**CBF1 – Transcriptional regulator CBF1 in Candida albicans**

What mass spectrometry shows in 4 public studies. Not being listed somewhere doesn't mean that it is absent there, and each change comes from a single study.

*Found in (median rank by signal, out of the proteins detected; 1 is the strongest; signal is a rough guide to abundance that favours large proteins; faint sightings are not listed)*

* cultured cells	#1200 of 3600 (3 studies, 910 to 2200)
* bone marrow-derived macrophages (Mus musculus with Candida albicans)	#5800 of 9300 (1 study)

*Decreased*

* 15 min copper stress vs before copper, wild type, in Candida albicans cells: 1.7x (n=3)